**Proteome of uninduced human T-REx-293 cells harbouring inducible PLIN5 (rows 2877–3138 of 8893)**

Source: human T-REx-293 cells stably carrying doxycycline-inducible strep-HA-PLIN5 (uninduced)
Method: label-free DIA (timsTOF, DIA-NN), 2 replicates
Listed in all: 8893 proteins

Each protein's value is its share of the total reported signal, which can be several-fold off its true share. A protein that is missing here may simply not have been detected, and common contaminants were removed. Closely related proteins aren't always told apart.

| Rank | Gene | Description | Abundance (ppm) | Found in |
| --- | --- | --- | --- | --- |
| 2877 | CCDC50 | Coiled-coil domain-containing protein 50 | 61 | 2/2 |
| 2878 | TRMT2A | tRNA (uracil-5-)-methyltransferase homolog A | 61 | 2/2 |
| 2879 | NEDD1 | Protein NEDD1 | 61 | 2/2 |
| 2880 | CNOT7 | CCR4-NOT transcription complex subunit 7 | 61 | 2/2 |
| 2881 | HK2 | Hexokinase-2 | 61 | 2/2 |
| 2882 | OGFOD1 | Prolyl 3-hydroxylase OGFOD1 | 61 | 2/2 |
| 2883 | TNPO2 | Transportin-2 | 61 | 2/2 |
| 2884 | SLX9 | Ribosome biogenesis protein SLX9 homolog | 61 | 2/2 |
| 2885 | COG3 | Conserved oligomeric Golgi complex subunit 3 | 61 | 2/2 |
| 2886 | FAIM | Fas apoptotic inhibitory molecule 1 | 61 | 2/2 |
| 2887 | SCD5 | Stearoyl-CoA desaturase 5 | 61 | 2/2 |
| 2888 | DHX29 | ATP-dependent RNA helicase DHX29 | 61 | 2/2 |
| 2889 | F11R | Junctional adhesion molecule A | 61 | 2/2 |
| 2890 | SCML1 | Sex comb on midleg-like protein 1 | 61 | 2/2 |
| 2891 | FADS2 | Acyl-CoA 6-desaturase | 61 | 2/2 |
| 2892 | AFG2A | ATPase family gene 2 protein homolog A | 61 | 2/2 |
| 2893 | ALDH16A1 | Aldehyde dehydrogenase family 16 member A1 | 61 | 2/2 |
| 2894 | TRIM33 | E3 ubiquitin-protein ligase TRIM33 | 61 | 2/2 |
| 2895 | INA | Alpha-internexin | 61 | 2/2 |
| 2896 | AK4 | Adenylate kinase 4, mitochondrial | 61 | 2/2 |
| 2897 | SFXN2 | Sideroflexin-2 | 61 | 2/2 |
| 2898 | PYGM | Glycogen phosphorylase, muscle form | 61 | 2/2 |
| 2899 | GNAQ | Guanine nucleotide-binding protein G(q) subunit alpha | 61 | 2/2 |
| 2900 | BET1 | BET1 homolog | 61 | 2/2 |
| 2901 | TMEM237 | Transmembrane protein 237 | 61 | 2/2 |
| 2902 | GPN1 | GPN-loop GTPase 1 | 61 | 2/2 |
| 2903 | SLC38A1 | Sodium-coupled neutral amino acid symporter 1 | 61 | 2/2 |
| 2904 | LRRFIP1 | Leucine-rich repeat flightless-interacting protein 1 | 61 | 2/2 |
| 2905 | MRI1 | Methylthioribose-1-phosphate isomerase | 60 | 2/2 |
| 2906 | PACSIN3 | Protein kinase C and casein kinase substrate in neurons protein 3 | 60 | 2/2 |
| 2907 | LIN7C | Protein lin-7 homolog C | 60 | 2/2 |
| 2908 | IGF2R | Cation-independent mannose-6-phosphate receptor | 60 | 2/2 |
| 2909 | MRPL45 | Large ribosomal subunit protein mL45 | 60 | 2/2 |
| 2910 | ASS1 | Argininosuccinate synthase | 60 | 2/2 |
| 2911 | ZMAT2 | Zinc finger matrin-type protein 2 | 60 | 2/2 |
| 2912 | EXOC8 | Exocyst complex component 8 | 60 | 2/2 |
| 2913 | KHDRBS3 | KH domain-containing, RNA-binding, signal transduction-associated protein 3 | 60 | 2/2 |
| 2914 | GOPC | Golgi-associated PDZ and coiled-coil motif-containing protein | 60 | 2/2 |
| 2915 | NCR3LG1 | Natural cytotoxicity triggering receptor 3 ligand 1 | 60 | 2/2 |
| 2916 | PRKACA/PRKACB | cAMP-dependent protein kinase catalytic subunit alpha | 60 | 2/2 |
| 2917 | ANKHD1 | Ankyrin repeat and KH domain-containing protein 1 | 60 | 2/2 |
| 2918 | ORC4 | Origin recognition complex subunit 4 | 60 | 2/2 |
| 2919 | MED4 | Mediator of RNA polymerase II transcription subunit 4 | 60 | 2/2 |
| 2920 | COA7 | Cytochrome c oxidase assembly factor 7 | 60 | 2/2 |
| 2921 | TERF2 | Telomeric repeat-binding factor 2 | 60 | 2/2 |
| 2922 | IGF1R | Insulin-like growth factor 1 receptor | 60 | 2/2 |
| 2923 | RPP14 | Ribonuclease P protein subunit p14 | 60 | 2/2 |
| 2924 | NUDT4B/NUDT4 | Diphosphoinositol polyphosphate phosphohydrolase NUDT4B | 60 | 2/2 |
| 2925 | SKP2 | S-phase kinase-associated protein 2 | 60 | 2/2 |
| 2926 | PTPN13 | Tyrosine-protein phosphatase non-receptor type 13 | 60 | 2/2 |
| 2927 | ICMT | Protein-S-isoprenylcysteine O-methyltransferase | 60 | 2/2 |
| 2928 | DUSP3 | Dual specificity protein phosphatase 3 | 60 | 2/2 |
| 2929 | TMSB10 | Thymosin beta-10 | 60 | 2/2 |
| 2930 | HIP1R | Huntingtin-interacting protein 1-related protein | 60 | 2/2 |
| 2931 | SPATS2 | Spermatogenesis-associated serine-rich protein 2 | 60 | 2/2 |
| 2932 | SMARCD1 | SWI/SNF-related matrix-associated actin-dependent regulator of chromatin subfamily D member 1 | 59 | 2/2 |
| 2933 | RICTOR | Rapamycin-insensitive companion of mTOR | 59 | 2/2 |
| 2934 | MTARC1 | Mitochondrial amidoxime-reducing component 1 | 59 | 2/2 |
| 2935 | DTNB/DTNA | Dystrobrevin beta | 59 | 2/2 |
| 2936 | MTRES1 | Mitochondrial transcription rescue factor 1 | 59 | 2/2 |
| 2937 | SCAF1 | Splicing factor, arginine/serine-rich 19 | 59 | 2/2 |
| 2938 | XRCC4 | DNA repair protein XRCC4 | 59 | 2/2 |
| 2939 | ABCF3 | ATP-binding cassette sub-family F member 3 | 59 | 2/2 |
| 2940 | GTF3C1 | General transcription factor 3C polypeptide 1 | 59 | 2/2 |
| 2941 | EXOSC1 | Exosome complex component CSL4 | 59 | 2/2 |
| 2942 | ACOT13 | Acyl-coenzyme A thioesterase 13 | 59 | 2/2 |
| 2943 | IFT81 | Intraflagellar transport protein 81 homolog | 59 | 2/2 |
| 2944 | RAC3 | Ras-related C3 botulinum toxin substrate 3 | 59 | 2/2 |
| 2945 | YY2/YY1 | Transcription factor YY2 | 59 | 2/2 |
| 2946 | POP4 | Ribonuclease P protein subunit p29 | 59 | 2/2 |
| 2947 | SELENOF | Selenoprotein F | 59 | 2/2 |
| 2948 | PGP | Glycerol-3-phosphate phosphatase | 59 | 2/2 |
| 2949 | PITHD1 | PITH domain-containing protein 1 | 59 | 2/2 |
| 2950 | INF2 | Inverted formin-2 | 59 | 2/2 |
| 2951 | ENDOG | Endonuclease G, mitochondrial | 59 | 2/2 |
| 2952 | SRPK2 | SRSF protein kinase 2 | 59 | 2/2 |
| 2953 | STK39 | STE20/SPS1-related proline-alanine-rich protein kinase | 59 | 2/2 |
| 2954 | BCKDHA | 2-oxoisovalerate dehydrogenase subunit alpha, mitochondrial | 59 | 2/2 |
| 2955 | HLCS | Biotin--protein ligase | 59 | 2/2 |
| 2956 | EIF4E2 | Eukaryotic translation initiation factor 4E type 2 | 59 | 2/2 |
| 2957 | RAB3GAP1 | Rab3 GTPase-activating protein catalytic subunit | 59 | 2/2 |
| 2958 | TUBGCP4 | Gamma-tubulin complex component 4 | 59 | 2/2 |
| 2959 | MBOAT7 | Membrane-bound acylglycerophosphatidylinositol O-acyltransferase MBOAT7 | 59 | 2/2 |
| 2960 | TBC1D13 | TBC1 domain family member 13 | 59 | 2/2 |
| 2961 | WASL | Actin nucleation-promoting factor WASL | 59 | 2/2 |
| 2962 | ARFGAP2 | ADP-ribosylation factor GTPase-activating protein 2 | 59 | 2/2 |
| 2963 | HECTD1 | E3 ubiquitin-protein ligase HECTD1 | 59 | 2/2 |
| 2964 | ARF1 | ADP-ribosylation factor 1 | 59 | 2/2 |
| 2965 | IMP4 | U3 small nucleolar ribonucleoprotein protein IMP4 | 59 | 2/2 |
| 2966 | APPL1 | DCC-interacting protein 13-alpha | 59 | 2/2 |
| 2967 | PHF3 | PHD finger protein 3 | 59 | 2/2 |
| 2968 | TXNDC9 | Thioredoxin domain-containing protein 9 | 59 | 2/2 |
| 2969 | RPRD2 | Regulation of nuclear pre-mRNA domain-containing protein 2 | 58 | 2/2 |
| 2970 | AMFR | E3 ubiquitin-protein ligase AMFR | 58 | 2/2 |
| 2971 | CDK11B | Cyclin-dependent kinase 11B | 58 | 2/2 |
| 2972 | CPT2 | Carnitine O-palmitoyltransferase 2, mitochondrial | 58 | 2/2 |
| 2973 | ECD | Protein ecdysoneless homolog | 58 | 2/2 |
| 2974 | POLR3A | DNA-directed RNA polymerase III subunit RPC1 | 58 | 2/2 |
| 2975 | FLVCR1 | Choline/ethanolamine transporter FLVCR1 | 58 | 2/2 |
| 2976 | UBA3 | NEDD8-activating enzyme E1 catalytic subunit | 58 | 2/2 |
| 2977 | MT-ND2 | NADH-ubiquinone oxidoreductase chain 2 | 58 | 2/2 |
| 2978 | PARG | Poly(ADP-ribose) glycohydrolase | 58 | 2/2 |
| 2979 | DNAJC19 | Mitochondrial import inner membrane translocase subunit TIM14 | 58 | 2/2 |
| 2980 | PHF5A | PHD finger-like domain-containing protein 5A | 58 | 2/2 |
| 2981 | ATP6V1D | V-type proton ATPase subunit D | 58 | 2/2 |
| 2982 | WAC | WW domain-containing adapter protein with coiled-coil | 58 | 2/2 |
| 2983 | SLC25A24 | Mitochondrial adenyl nucleotide antiporter SLC25A24 | 58 | 2/2 |
| 2984 | DDX28 | Probable ATP-dependent RNA helicase DDX28 | 58 | 2/2 |
| 2985 | RBPJ | Recombining binding protein suppressor of hairless | 58 | 2/2 |
| 2986 | SLC27A2 | Long-chain fatty acid transport protein 2 | 58 | 2/2 |
| 2987 | MFN2 | Mitofusin-2 | 58 | 2/2 |
| 2988 | MIPEP | Mitochondrial intermediate peptidase | 58 | 2/2 |
| 2989 | KIFC1 | Kinesin-like protein KIFC1 | 58 | 2/2 |
| 2990 | HECTD3 | E3 ubiquitin-protein ligase HECTD3 | 58 | 2/2 |
| 2991 | TTC9C | Tetratricopeptide repeat protein 9C | 58 | 2/2 |
| 2992 | PSMG2 | Proteasome assembly chaperone 2 | 58 | 2/2 |
| 2993 | SDF4 | 45 kDa calcium-binding protein | 58 | 2/2 |
| 2994 | RBMX2 | RNA-binding motif protein, X-linked 2 | 58 | 2/2 |
| 2995 | AP3B1 | AP-3 complex subunit beta-1 | 58 | 2/2 |
| 2996 | LSG1 | Large subunit GTPase 1 homolog | 58 | 2/2 |
| 2997 | DDX31 | ATP-dependent DNA helicase DDX31 | 58 | 2/2 |
| 2998 | MAX | Protein max | 58 | 2/2 |
| 2999 | LIG1 | DNA ligase 1 | 58 | 2/2 |
| 3000 | SNRNP27 | U4/U6.U5 small nuclear ribonucleoprotein 27 kDa protein | 58 | 2/2 |
| 3001 | EPS15 | Epidermal growth factor receptor substrate 15 | 58 | 2/2 |
| 3002 | BICRA | BRD4-interacting chromatin-remodeling complex-associated protein | 58 | 2/2 |
| 3003 | RHOT1 | Mitochondrial Rho GTPase 1 | 58 | 2/2 |
| 3004 | TOP1MT | DNA topoisomerase I, mitochondrial | 58 | 2/2 |
| 3005 | PPWD1 | Peptidylprolyl isomerase domain and WD repeat-containing protein 1 | 58 | 2/2 |
| 3006 | AK6 | Adenylate kinase isoenzyme 6 | 58 | 2/2 |
| 3007 | ATP5F1EP2 | ATP synthase subunit epsilon-like protein, mitochondrial | 58 | 2/2 |
| 3008 | UBE4A | Ubiquitin conjugation factor E4 A | 58 | 2/2 |
| 3009 | ERI1 | 3'-5' exoribonuclease 1 | 57 | 2/2 |
| 3010 | BPTF | Nucleosome-remodeling factor subunit BPTF | 57 | 2/2 |
| 3011 | THADA | tRNA (32-2'-O)-methyltransferase regulator THADA | 57 | 2/2 |
| 3012 | PIP5K1A | Phosphatidylinositol 4-phosphate 5-kinase type-1 alpha | 57 | 2/2 |
| 3013 | ZC3HC1 | Zinc finger C3HC-type protein 1 | 57 | 2/2 |
| 3014 | CAPN1 | Calpain-1 catalytic subunit | 57 | 2/2 |
| 3015 | SYNJ2BP | Synaptojanin-2-binding protein | 57 | 2/2 |
| 3016 | ZNF638 | Zinc finger protein 638 | 57 | 2/2 |
| 3017 | VRK3 | Serine/threonine-protein kinase VRK3 | 57 | 2/2 |
| 3018 | PDCD2 | Programmed cell death protein 2 | 57 | 2/2 |
| 3019 | S100A4 | Protein S100-A4 | 57 | 1/2 |
| 3020 | ZC3H13 | Zinc finger CCCH domain-containing protein 13 | 57 | 2/2 |
| 3021 | APIP | Methylthioribulose-1-phosphate dehydratase | 57 | 2/2 |
| 3022 | PAPSS1 | Bifunctional 3'-phosphoadenosine 5'-phosphosulfate synthase 1 | 57 | 2/2 |
| 3023 | ZNF593 | Zinc finger protein 593 | 57 | 2/2 |
| 3024 | AARSD1 | Alanyl-tRNA editing protein Aarsd1 | 57 | 2/2 |
| 3025 | SUGP2 | SURP and G-patch domain-containing protein 2 | 57 | 2/2 |
| 3026 | ATAD2 | ATPase family AAA domain-containing protein 2 | 57 | 2/2 |
| 3027 | EXOC6 | Exocyst complex component 6 | 57 | 2/2 |
| 3028 | CTNNB1 | Catenin beta-1 | 57 | 2/2 |
| 3029 | SEPTIN8 | Septin-8 | 57 | 2/2 |
| 3030 | ARAF | Serine/threonine-protein kinase A-Raf | 57 | 2/2 |
| 3031 | ARMT1 | Damage-control phosphatase ARMT1 | 57 | 2/2 |
| 3032 | AUP1 | Lipid droplet-regulating VLDL assembly factor AUP1 | 57 | 2/2 |
| 3033 | WDR62 | WD repeat-containing protein 62 | 57 | 2/2 |
| 3034 | CHN1 | N-chimaerin | 57 | 2/2 |
| 3035 | SYPL1 | Synaptophysin-like protein 1 | 57 | 2/2 |
| 3036 | CCDC137 | Coiled-coil domain-containing protein 137 | 57 | 2/2 |
| 3037 | GPD1L | Glycerol-3-phosphate dehydrogenase 1-like protein | 57 | 2/2 |
| 3038 | BAZ1A | Bromodomain adjacent to zinc finger domain protein 1A | 57 | 2/2 |
| 3039 | CHMP1A | Charged multivesicular body protein 1a | 56 | 2/2 |
| 3040 | DCAKD | Dephospho-CoA kinase domain-containing protein | 56 | 2/2 |
| 3041 | DHX8 | ATP-dependent RNA helicase DHX8 | 56 | 2/2 |
| 3042 | NSMCE3 | Non-structural maintenance of chromosomes element 3 homolog | 56 | 2/2 |
| 3043 | RDH14 | Retinol dehydrogenase 14 | 56 | 2/2 |
| 3044 | CUSTOS | Protein CUSTOS | 56 | 2/2 |
| 3045 | GPR107 | Protein GPR107 | 56 | 2/2 |
| 3046 | SETDB1 | Histone-lysine N-methyltransferase SETDB1 | 56 | 2/2 |
| 3047 | STK17A | Serine/threonine-protein kinase 17A | 56 | 2/2 |
| 3048 | NOTCH1 | Neurogenic locus notch homolog protein 1 | 56 | 2/2 |
| 3049 | CRYBG3 | Very large A-kinase anchor protein | 56 | 2/2 |
| 3050 | DGKE | Diacylglycerol kinase epsilon | 56 | 2/2 |
| 3051 | CHMP6 | Charged multivesicular body protein 6 | 56 | 2/2 |
| 3052 | SPTBN2 | Spectrin beta chain, non-erythrocytic 2 | 56 | 2/2 |
| 3053 | WDR13 | WD repeat-containing protein 13 | 56 | 2/2 |
| 3054 | ZNF512 | Zinc finger protein 512 | 56 | 2/2 |
| 3055 | GSK3B | Glycogen synthase kinase-3 beta | 56 | 2/2 |
| 3056 | RPF1 | Ribosome production factor 1 | 56 | 2/2 |
| 3057 | NUDT3 | Diphosphoinositol polyphosphate phosphohydrolase 1 | 56 | 2/2 |
| 3058 | CWC22 | Pre-mRNA-splicing factor CWC22 homolog | 56 | 2/2 |
| 3059 | SNRNP25 | U11/U12 small nuclear ribonucleoprotein 25 kDa protein | 56 | 2/2 |
| 3060 | SGTB | Small glutamine-rich tetratricopeptide repeat-containing protein beta | 56 | 2/2 |
| 3061 | DDX41 | Probable ATP-dependent RNA helicase DDX41 | 56 | 2/2 |
| 3062 | RBM5 | RNA-binding protein 5 | 56 | 2/2 |
| 3063 | LRRIQ1 | Leucine-rich repeat- and IQ domain-containing protein 1 | 56 | 2/2 |
| 3064 | DDX10 | Probable ATP-dependent RNA helicase DDX10 | 56 | 2/2 |
| 3065 | NFYB | Nuclear transcription factor Y subunit beta | 56 | 2/2 |
| 3066 | RELA | Transcription factor p65 | 56 | 2/2 |
| 3067 | HIRIP3 | HIRA-interacting protein 3 | 56 | 2/2 |
| 3068 | GOLM1 | Golgi membrane protein 1 | 56 | 2/2 |
| 3069 | MAP7D1 | MAP7 domain-containing protein 1 | 56 | 2/2 |
| 3070 | PIK3C3 | Phosphatidylinositol 3-kinase catalytic subunit type 3 | 56 | 2/2 |
| 3071 | EED | Polycomb protein EED | 56 | 2/2 |
| 3072 | TOX4 | TOX high mobility group box family member 4 | 56 | 2/2 |
| 3073 | UBE2C | Ubiquitin-conjugating enzyme E2 C | 56 | 2/2 |
| 3074 | DNPEP | Aspartyl aminopeptidase | 56 | 2/2 |
| 3075 | DHX38 | Pre-mRNA-splicing factor ATP-dependent RNA helicase PRP16 | 56 | 2/2 |
| 3076 | MCRIP1 | Mapk-regulated corepressor-interacting protein 1 | 56 | 2/2 |
| 3077 | POLD2 | DNA polymerase delta subunit 2 | 56 | 2/2 |
| 3078 | SLC27A4 | Long-chain fatty acid transport protein 4 | 55 | 2/2 |
| 3079 | CDC23 | Cell division cycle protein 23 homolog | 55 | 2/2 |
| 3080 | COX17 | Cytochrome c oxidase copper chaperone | 55 | 2/2 |
| 3081 | ELOVL5 | Very long chain fatty acid elongase 5 | 55 | 2/2 |
| 3082 | LTN1 | E3 ubiquitin-protein ligase listerin | 55 | 2/2 |
| 3083 | OIP5 | Protein Mis18-beta | 55 | 2/2 |
| 3084 | SEC24A | Protein transport protein Sec24A | 55 | 2/2 |
| 3085 | OXA1L | Mitochondrial inner membrane protein OXA1L | 55 | 2/2 |
| 3086 | PVR | Poliovirus receptor | 55 | 2/2 |
| 3087 | PTK7 | Inactive tyrosine-protein kinase 7 | 55 | 2/2 |
| 3088 | ARRB2 | Beta-arrestin-2 | 55 | 2/2 |
| 3089 | ZIC2 | Zinc finger protein ZIC 2 | 55 | 2/2 |
| 3090 | PHKA2 | Phosphorylase b kinase regulatory subunit alpha, liver isoform | 55 | 2/2 |
| 3091 | USP38 | Ubiquitin carboxyl-terminal hydrolase 38 | 55 | 2/2 |
| 3092 | PRXL2A | Peroxiredoxin-like 2A | 55 | 2/2 |
| 3093 | ZNF189 | Zinc finger protein 189 | 55 | 2/2 |
| 3094 | IFT25 | Intraflagellar transport protein 25 homolog | 55 | 2/2 |
| 3095 | AMPD2 | AMP deaminase 2 | 55 | 2/2 |
| 3096 | ARHGEF5 | Rho guanine nucleotide exchange factor 5 | 55 | 2/2 |
| 3097 | PRRC1 | Protein PRRC1 | 55 | 2/2 |
| 3098 | EHD1 | EH domain-containing protein 1 | 55 | 2/2 |
| 3099 | ACTR1B/ACTR1A | Beta-centractin | 55 | 2/2 |
| 3100 | CRIPT | Cysteine-rich PDZ-binding protein | 55 | 2/2 |
| 3101 | RBFOX2 | RNA binding protein fox-1 homolog 2 | 55 | 2/2 |
| 3102 | CDKAL1 | Threonylcarbamoyladenosine tRNA methylthiotransferase | 55 | 2/2 |
| 3103 | VPS37B | Vacuolar protein sorting-associated protein 37B | 55 | 2/2 |
| 3104 | GMNN | Geminin | 55 | 2/2 |
| 3105 | BABAM2 | BRISC and BRCA1-A complex member 2 | 55 | 2/2 |
| 3106 | GLRX5 | Glutaredoxin-related protein 5, mitochondrial | 55 | 2/2 |
| 3107 | BPNT2 | Golgi-resident adenosine 3',5'-bisphosphate 3'-phosphatase | 55 | 2/2 |
| 3108 | ORC2 | Origin recognition complex subunit 2 | 55 | 2/2 |
| 3109 | ITPRID2 | Protein ITPRID2 | 55 | 2/2 |
| 3110 | ACOT8 | Acyl-coenzyme A thioesterase 8 | 55 | 2/2 |
| 3111 | NDC1 | Nucleoporin NDC1 | 55 | 2/2 |
| 3112 | MAZ | Myc-associated zinc finger protein | 55 | 2/2 |
| 3113 | SNX30 | Sorting nexin-30 | 55 | 2/2 |
| 3114 | POLR3B | DNA-directed RNA polymerase III subunit RPC2 | 55 | 2/2 |
| 3115 | ADPRS | ADP-ribosylhydrolase ARH3 | 55 | 2/2 |
| 3116 | STX3 | Syntaxin-3 | 55 | 2/2 |
| 3117 | CELF1 | CUGBP Elav-like family member 1 | 55 | 2/2 |
| 3118 | SNX6 | Sorting nexin-6 | 55 | 2/2 |
| 3119 | SFXN4 | Sideroflexin-4 | 55 | 2/2 |
| 3120 | KLHL9/KLHL13 | Kelch-like protein 9 | 55 | 2/2 |
| 3121 | TMBIM6 | Bax inhibitor 1 | 55 | 2/2 |
| 3122 | TRIM27 | Zinc finger protein RFP | 55 | 2/2 |
| 3123 | LNPEP | Leucyl-cystinyl aminopeptidase | 55 | 2/2 |
| 3124 | ANAPC4 | Anaphase-promoting complex subunit 4 | 55 | 2/2 |
| 3125 | CTNNAL1 | Alpha-catulin | 55 | 2/2 |
| 3126 | RPS19BP1 | Active regulator of SIRT1 | 55 | 2/2 |
| 3127 | NFXL1 | NF-X1-type zinc finger protein NFXL1 | 55 | 2/2 |
| 3128 | EFL1 | Elongation factor-like GTPase 1 | 55 | 2/2 |
| 3129 | POLR1E | DNA-directed RNA polymerase I subunit RPA49 | 54 | 2/2 |
| 3130 | CUL4A | Cullin-4A | 54 | 2/2 |
| 3131 | NR2F2 | COUP transcription factor 2 | 54 | 2/2 |
| 3132 | SCAF8 | SR-related and CTD-associated factor 8 | 54 | 2/2 |
| 3133 | INTS14 | Integrator complex subunit 14 | 54 | 2/2 |
| 3134 | CCDC25 | Coiled-coil domain-containing protein 25 | 54 | 2/2 |
| 3135 | LCMT2 | tRNA wybutosine-synthesizing protein 4 | 54 | 2/2 |
| 3136 | DPP9 | Dipeptidyl peptidase 9 | 54 | 2/2 |
| 3137 | MICU1 | Calcium uptake protein 1, mitochondrial | 54 | 2/2 |
| 3138 | ASH2L | Set1/Ash2 histone methyltransferase complex subunit ASH2 | 54 | 2/2 |